== Effect of trpL1 leader Trp-codon mutations on the proteome of a Pseudomonas aeruginosa PA14 miaA mutant ==

In Pseudomonas aeruginosa, the tryptophan biosynthesis genes are preceded by short leader peptides (trpL) that contain Trp codons. When ribosomes stall on these codons, transcription continues into the operon; when they do not stall, transcription terminates early. Here the two Trp codons at positions 10 and 12 of the trpL1 leader were changed to alanine in a strain lacking the tRNA-modifying enzyme MiaA. This strain was compared with the miaA deletion alone.

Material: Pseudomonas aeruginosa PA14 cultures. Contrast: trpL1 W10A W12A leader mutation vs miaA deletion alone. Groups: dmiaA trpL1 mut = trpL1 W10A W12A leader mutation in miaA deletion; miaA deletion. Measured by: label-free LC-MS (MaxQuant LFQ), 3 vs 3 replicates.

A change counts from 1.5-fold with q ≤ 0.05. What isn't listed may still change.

Of 2529 proteins tested, none was higher and 1 lower in “dmiaA trpL1 mut” than in “miaA deletion”.

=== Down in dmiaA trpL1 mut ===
PA14_07940: 860-fold, 3/3 agree.

The protein encoded by locus PA14_07940 fell sharply once the leader Trp codons were removed. Its level dropped well below that of the wild type, consistent with attenuation control of a gene downstream of trpL1.